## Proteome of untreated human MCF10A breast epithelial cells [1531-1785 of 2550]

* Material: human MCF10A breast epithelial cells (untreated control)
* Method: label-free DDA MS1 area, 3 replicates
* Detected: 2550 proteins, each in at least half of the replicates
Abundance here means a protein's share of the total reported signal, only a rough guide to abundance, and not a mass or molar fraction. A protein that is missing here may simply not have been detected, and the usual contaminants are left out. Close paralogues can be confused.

| Gene | Name | Abundance (ppm) |
| --- | --- | --- |
| ATP2A1 | Sarcoplasmic/endoplasmic reticulum calcium ATPase 1 | 77 |
| RUFY1 | RUN and FYVE domain-containing protein 1 | 77 |
| SAP18 | Histone deacetylase complex subunit SAP18 | 77 |
| WDR46 | WD repeat-containing protein 46 | 77 |
| ATP6V1A | V-type proton ATPase catalytic subunit A | 77 |
| EMC1 | ER membrane protein complex subunit 1 | 77 |
| AK4 | Adenylate kinase 4, mitochondrial | 77 |
| HMGCS1 | Hydroxymethylglutaryl-CoA synthase, cytoplasmic | 77 |
| RAP1GDS1 | Rap1 GTPase-GDP dissociation stimulator 1 | 77 |
| SRPRB | Signal recognition particle receptor subunit beta | 77 |
| PSMF1 | Proteasome inhibitor PI31 subunit | 76 |
| GNL3 | Guanine nucleotide-binding protein-like 3 | 76 |
| MACROH2A2 | Core histone macro-H2A.2 | 76 |
| TIMM8A | Mitochondrial import inner membrane translocase subunit Tim8 A | 76 |
| WDR18 | WD repeat-containing protein 18 | 76 |
| MAP2K3 | Dual specificity mitogen-activated protein kinase kinase 3 | 76 |
| RAB18 | Ras-related protein Rab-18 | 76 |
| RAB21 | Ras-related protein Rab-21 | 76 |
| SNX12 | Sorting nexin-12 | 76 |
| UBXN1 | UBX domain-containing protein 1 | 75 |
| PLPBP | Pyridoxal phosphate homeostasis protein | 75 |
| MRPL41 | Large ribosomal subunit protein mL41 | 75 |
| BZW2 | eIF5-mimic protein 1 | 75 |
| VPS4B | Vacuolar protein sorting-associated protein 4B | 75 |
| MUC1 | Mucin-1 | 75 |
| ERO1A | ERO1-like protein alpha | 75 |
| CAMK2D | Calcium/calmodulin-dependent protein kinase type II subunit delta | 75 |
| RBM15 | RNA-binding protein 15 | 75 |
| VANGL1 | Vang-like protein 1 | 74 |
| DNAJC11 | DnaJ homolog subfamily C member 11 | 74 |
| LRRFIP1 | Leucine-rich repeat flightless-interacting protein 1 | 74 |
| CHMP2A | Charged multivesicular body protein 2a | 74 |
| PPIH | Peptidyl-prolyl cis-trans isomerase H | 74 |
| MRPS23 | Small ribosomal subunit protein mS23 | 74 |
| ETFDH | Electron transfer flavoprotein-ubiquinone oxidoreductase, mitochondrial | 74 |
| LAMTOR5 | Ragulator complex protein LAMTOR5 | 74 |
| GPS1 | COP9 signalosome complex subunit 1 | 74 |
| TOLLIP | Toll-interacting protein | 74 |
| SUMO2 | Small ubiquitin-related modifier 2 | 73 |
| EIF3M | Eukaryotic translation initiation factor 3 subunit M | 73 |
| YAP1 | Transcriptional coactivator YAP1 | 73 |
| PDCD10 | Programmed cell death protein 10 | 73 |
| KPNA6 | Importin subunit alpha-7 | 73 |
| TMED7 | Transmembrane emp24 domain-containing protein 7 | 73 |
| EIF3L | Eukaryotic translation initiation factor 3 subunit L | 73 |
| KLC1 | Kinesin light chain 1 | 73 |
| CNP | 2',3'-cyclic-nucleotide 3'-phosphodiesterase | 73 |
| PYM1 | Partner of Y14 and mago | 73 |
| RAE1 | mRNA export factor RAE1 | 73 |
| PLD3 | 5'-3' exonuclease PLD3 | 73 |
| TSN | Translin | 73 |
| TRIP10 | Cdc42-interacting protein 4 | 73 |
| NFKB1 | Nuclear factor NF-kappa-B p105 subunit | 73 |
| MYH11 | Myosin-11 | 73 |
| MRPL45 | Large ribosomal subunit protein mL45 | 72 |
| EBNA1BP2 | Probable rRNA-processing protein EBP2 | 72 |
| CELSR2 | Cadherin EGF LAG seven-pass G-type receptor 2 | 72 |
| PRXL2A | Peroxiredoxin-like 2A | 72 |
| U2AF1 | Splicing factor U2AF 35 kDa subunit | 72 |
| PTPN1 | Tyrosine-protein phosphatase non-receptor type 1 | 72 |
| NCSTN | Nicastrin | 72 |
| SCFD1 | Sec1 family domain-containing protein 1 | 72 |
| GFPT1 | Glutamine--fructose-6-phosphate aminotransferase [isomerizing] 1 | 72 |
| NELFE | Negative elongation factor E | 72 |
| METAP1 | Methionine aminopeptidase 1 | 72 |
| POFUT1 | GDP-fucose protein O-fucosyltransferase 1 | 72 |
| PYCR2 | Pyrroline-5-carboxylate reductase 2 | 72 |
| PRRC2C | Protein PRRC2C | 72 |
| CYFIP1 | Cytoplasmic FMR1-interacting protein 1 | 71 |
| AP1B1 | AP-1 complex subunit beta-1 | 71 |
| ERLIN2 | Erlin-2 | 71 |
| UFD1 | Ubiquitin recognition factor in ER-associated degradation protein 1 | 71 |
| ZRANB2 | Zinc finger Ran-binding domain-containing protein 2 | 71 |
| TM9SF2 | Transmembrane 9 superfamily member 2 | 71 |
| OPA1 | Dynamin-like GTPase OPA1, mitochondrial | 71 |
| PACSIN3 | Protein kinase C and casein kinase substrate in neurons protein 3 | 71 |
| MBOAT7 | Membrane-bound acylglycerophosphatidylinositol O-acyltransferase MBOAT7 | 70 |
| IFI16 | Gamma-interferon-inducible protein 16 | 70 |
| NUP155 | Nuclear pore complex protein Nup155 | 70 |
| ITPA | Inosine triphosphate pyrophosphatase | 70 |
| CTSC | Dipeptidyl peptidase 1 | 70 |
| PPID | Peptidyl-prolyl cis-trans isomerase D | 70 |
| LANCL1 | Glutathione S-transferase LANCL1 | 70 |
| AIP | AH receptor-interacting protein | 70 |
| ACO1 | Cytoplasmic aconitate hydratase | 69 |
| PRRC2A | Protein PRRC2A | 69 |
| AP1M2 | AP-1 complex subunit mu-2 | 69 |
| MEA1 | Male-enhanced antigen 1 | 69 |
| PMVK | Phosphomevalonate kinase | 69 |
| POLR2C | DNA-directed RNA polymerase II subunit RPB3 | 69 |
| SRSF11 | Serine/arginine-rich splicing factor 11 | 69 |
| USP7 | Ubiquitin carboxyl-terminal hydrolase 7 | 69 |
| TMEM165 | Putative divalent cation/proton antiporter TMEM165 | 69 |
| UFM1 | Ubiquitin-fold modifier 1 | 69 |
| ISG15 | Ubiquitin-like protein ISG15 | 69 |
| MTX1 | Metaxin-1 | 69 |
| TOR1AIP2 | Torsin-1A-interacting protein 2 | 69 |
| ATAD3B | ATPase family AAA domain-containing protein 3B | 69 |
| BDH1 | D-beta-hydroxybutyrate dehydrogenase, mitochondrial | 68 |
| NOL3 | Nucleolar protein 3 | 68 |
| DR1 | Protein Dr1 | 68 |
| SMC3 | Structural maintenance of chromosomes protein 3 | 68 |
| MRPL37 | Large ribosomal subunit protein mL37 | 68 |
| NDUFS7 | NADH dehydrogenase [ubiquinone] iron-sulfur protein 7, mitochondrial | 68 |
| ACBD3 | Golgi resident protein GCP60 | 68 |
| PUM3 | Pumilio homolog 3 | 68 |
| PSMD10 | 26S proteasome non-ATPase regulatory subunit 10 | 68 |
| PRPF6 | Pre-mRNA-processing factor 6 | 68 |
| ERLIN1 | Erlin-1 | 68 |
| SLC25A22 | Mitochondrial glutamate carrier 1 | 68 |
| MYO1B | Unconventional myosin-Ib | 67 |
| TACO1 | Translational activator of cytochrome c oxidase 1 | 67 |
| IVD | Isovaleryl-CoA dehydrogenase, mitochondrial | 67 |
| IAH1 | Isoamyl acetate-hydrolyzing esterase 1 homolog | 67 |
| HACD3 | Very-long-chain (3R)-3-hydroxyacyl-CoA dehydratase 3 | 67 |
| CCAR1 | Cell division cycle and apoptosis regulator protein 1 | 67 |
| SNX6 | Sorting nexin-6 | 67 |
| SUN2 | SUN domain-containing protein 2 | 67 |
| CMAS | N-acylneuraminate cytidylyltransferase | 67 |
| DDI2 | Protein DDI1 homolog 2 | 67 |
| MRPS11 | Small ribosomal subunit protein uS11m | 67 |
| TTC1 | Tetratricopeptide repeat protein 1 | 67 |
| DNAJA3 | DnaJ homolog subfamily A member 3, mitochondrial | 67 |
| MPHOSPH10 | U3 small nucleolar ribonucleoprotein protein MPP10 | 67 |
| PCYT1A | Choline-phosphate cytidylyltransferase A | 66 |
| TMEM214 | Transmembrane protein 214 | 66 |
| GNAS | Guanine nucleotide-binding protein G(s) subunit alpha isoforms XLas | 66 |
| HPDL | 4-hydroxyphenylpyruvate dioxygenase-like protein | 66 |
| CCDC12 | Coiled-coil domain-containing protein 12 | 66 |
| PTBP3 | Polypyrimidine tract-binding protein 3 | 66 |
| UBTF | Nucleolar transcription factor 1 | 66 |
| DNPEP | Aspartyl aminopeptidase | 66 |
| BRIX1 | Ribosome biogenesis protein BRX1 homolog | 66 |
| MSI2 | RNA-binding protein Musashi homolog 2 | 66 |
| GOLGA5 | Golgin subfamily A member 5 | 66 |
| UNC45A | Protein unc-45 homolog A | 66 |
| AGA | N(4)-(beta-N-acetylglucosaminyl)-L-asparaginase | 65 |
| SEPHS1 | Selenide, water dikinase 1 | 65 |
| KGD4 | Alpha-ketoglutarate dehydrogenase component 4 | 65 |
| SMARCC2 | SWI/SNF complex subunit SMARCC2 | 65 |
| GCSH | Glycine cleavage system H protein, mitochondrial | 65 |
| HCN1 | Potassium/sodium hyperpolarization-activated cyclic nucleotide-gated channel 1 | 65 |
| CSNK2B | Casein kinase II subunit beta | 65 |
| ZMPSTE24 | CAAX prenyl protease 1 homolog | 64 |
| AGFG1 | Arf-GAP domain and FG repeat-containing protein 1 | 64 |
| CD2AP | CD2-associated protein | 64 |
| NIPSNAP3A | Protein NipSnap homolog 3A | 64 |
| NUP50 | Nuclear pore complex protein Nup50 | 64 |
| MAP2K1 | Dual specificity mitogen-activated protein kinase kinase 1 | 64 |
| SNAP29 | Synaptosomal-associated protein 29 | 64 |
| DCTN4 | Dynactin subunit 4 | 64 |
| GRSF1 | G-rich sequence factor 1 | 64 |
| NCEH1 | Neutral cholesterol ester hydrolase 1 | 64 |
| ACTL6A | Actin-like protein 6A | 64 |
| SEC63 | Translocation protein SEC63 homolog | 64 |
| MRPL44 | Large ribosomal subunit protein mL44 | 64 |
| DAP3 | Small ribosomal subunit protein mS29 | 64 |
| MTHFD1L | Monofunctional C1-tetrahydrofolate synthase, mitochondrial | 63 |
| MPDU1 | Mannose-P-dolichol utilization defect 1 protein | 63 |
| PPP2R2A | Serine/threonine-protein phosphatase 2A 55 kDa regulatory subunit B alpha isoform | 63 |
| DNAJB4 | DnaJ homolog subfamily B member 4 | 63 |
| MIX23 | Protein MIX23 | 63 |
| BZW1 | eIF5-mimic protein 2 | 63 |
| ATP13A1 | Endoplasmic reticulum transmembrane helix translocase | 63 |
| RDH11 | Retinol dehydrogenase 11 | 63 |
| BST2 | Bone marrow stromal antigen 2 | 63 |
| MAP7 | Ensconsin | 63 |
| CRNKL1 | Crooked neck-like protein 1 | 63 |
| FUNDC2 | FUN14 domain-containing protein 2 | 62 |
| XPO5 | Exportin-5 | 62 |
| MYBBP1A | Myb-binding protein 1A | 62 |
| RPF2 | Ribosome production factor 2 homolog | 62 |
| TIGAR | Fructose-2,6-bisphosphatase TIGAR | 62 |
| IMP3 | U3 small nucleolar ribonucleoprotein protein IMP3 | 62 |
| HEBP1 | Heme-binding protein 1 | 62 |
| MYLK2 | Myosin light chain kinase 2, skeletal/cardiac muscle | 62 |
| FBLL1 | RNA 2'-O-methyltransferase FBLL1 | 62 |
| ZNF185 | Zinc finger protein 185 | 62 |
| NUP93 | Nuclear pore complex protein Nup93 | 62 |
| RAB1B | Ras-related protein Rab-1B | 61 |
| STAT1 | Signal transducer and activator of transcription 1-alpha/beta | 61 |
| RPL26L1 | Ribosomal protein uL24-like | 61 |
| NNMT | Nicotinamide N-methyltransferase | 61 |
| VAMP8 | Vesicle-associated membrane protein 8 | 61 |
| SEC24C | Protein transport protein Sec24C | 61 |
| SNRPB2 | U2 small nuclear ribonucleoprotein B'' | 61 |
| SCO1 | Protein SCO1 homolog, mitochondrial | 61 |
| ARF5 | ADP-ribosylation factor 5 | 61 |
| TCERG1 | Transcription elongation regulator 1 | 60 |
| WDR43 | WD repeat-containing protein 43 | 60 |
| OGFR | Opioid growth factor receptor | 60 |
| RABGGTA | Geranylgeranyl transferase type-2 subunit alpha | 60 |
| CKAP5 | Cytoskeleton-associated protein 5 | 60 |
| EML2 | Echinoderm microtubule-associated protein-like 2 | 60 |
| OXCT1 | Succinyl-CoA:3-ketoacid coenzyme A transferase 1, mitochondrial | 60 |
| TIMM44 | Mitochondrial import inner membrane translocase subunit TIM44 | 60 |
| EPCAM | Epithelial cell adhesion molecule | 60 |
| LSM8 | U6 snRNA-associated Sm-like protein LSm8 | 60 |
| NUP153 | Nuclear pore complex protein Nup153 | 60 |
| ALG5 | Dolichyl-phosphate beta-glucosyltransferase | 60 |
| IDH3G | Isocitrate dehydrogenase [NAD] subunit gamma, mitochondrial | 60 |
| MRPL24 | Large ribosomal subunit protein uL24m | 60 |
| XPOT | Exportin-T | 60 |
| FUT8 | Alpha-(1,6)-fucosyltransferase | 60 |
| PNPT1 | Polyribonucleotide nucleotidyltransferase 1, mitochondrial | 59 |
| M6PR | Cation-dependent mannose-6-phosphate receptor | 59 |
| H1-0 | Histone H1.0 | 59 |
| LAD1 | Ladinin-1 | 59 |
| DYNC1LI2 | Cytoplasmic dynein 1 light intermediate chain 2 | 59 |
| EIF3G | Eukaryotic translation initiation factor 3 subunit G | 59 |
| FKBP9 | Peptidyl-prolyl cis-trans isomerase FKBP9 | 59 |
| MCM3 | DNA replication licensing factor MCM3 | 59 |
| MTHFD2 | Bifunctional methylenetetrahydrofolate dehydrogenase/cyclohydrolase, mitochondrial | 59 |
| DECR2 | Peroxisomal 2,4-dienoyl-CoA reductase [(3E)-enoyl-CoA-producing] | 59 |
| COPS5 | COP9 signalosome complex subunit 5 | 59 |
| B2M | Beta-2-microglobulin | 58 |
| MRPL23 | Large ribosomal subunit protein uL23m | 58 |
| SETD7 | Histone-lysine N-methyltransferase SETD7 | 58 |
| SRC | Proto-oncogene tyrosine-protein kinase Src | 58 |
| PAPSS2 | Bifunctional 3'-phosphoadenosine 5'-phosphosulfate synthase 2 | 58 |
| NAT10 | RNA cytidine acetyltransferase | 58 |
| WDR3 | WD repeat-containing protein 3 | 58 |
| SPTLC2 | Serine palmitoyltransferase 2 | 58 |
| ARL8B | ADP-ribosylation factor-like protein 8B | 58 |
| CD47 | Leukocyte surface antigen CD47 | 58 |
| MRPS31 | Small ribosomal subunit protein mS31 | 58 |
| MYCBP | c-Myc-binding protein | 58 |
| SART1 | U4/U6.U5 tri-snRNP-associated protein 1 | 58 |
| HMBS | Porphobilinogen deaminase | 58 |
| MYG1 | MYG1 exonuclease | 58 |
| SUPT5H | Transcription elongation factor SPT5 | 58 |
| ATAD2 | ATPase family AAA domain-containing protein 2 | 58 |
| SF3B5 | Splicing factor 3B subunit 5 | 57 |
| CPOX | Oxygen-dependent coproporphyrinogen-III oxidase, mitochondrial | 57 |
| ASRGL1 | Isoaspartyl peptidase/L-asparaginase | 57 |
| CRABP2 | Cellular retinoic acid-binding protein 2 | 57 |
| COASY | Bifunctional coenzyme A synthase | 57 |
| EPN1 | Epsin-1 | 57 |
| ACAD9 | Complex I assembly factor ACAD9, mitochondrial | 57 |
| MRPL22 | Large ribosomal subunit protein uL22m | 57 |
| POLR2A | DNA-directed RNA polymerase II subunit RPB1 | 57 |
| RRP1 | Ribosomal RNA processing protein 1 homolog A | 57 |
| MRE11 | Double-strand break repair protein MRE11 | 57 |
| RNASET2 | Ribonuclease T2 | 57 |
| SRSF5 | Serine/arginine-rich splicing factor 5 | 57 |
| MRPL38 | Large ribosomal subunit protein mL38 | 57 |
| ATP1A4 | Sodium/potassium-transporting ATPase subunit alpha-4 | 56 |
| SON | Protein SON | 56 |
| MRPL58 | Large ribosomal subunit protein mL62 | 56 |
| EPHB4 | Ephrin type-B receptor 4 | 56 |
| SREK1 | Splicing regulatory glutamine/lysine-rich protein 1 | 56 |
| NIF3L1 | NIF3-like protein 1 | 56 |
| WDR5 | WD repeat-containing protein 5 | 56 |
| SLC25A10 | Mitochondrial dicarboxylate carrier | 56 |
| NDUFAF2 | NADH dehydrogenase [ubiquinone] 1 alpha subcomplex assembly factor 2 | 56 |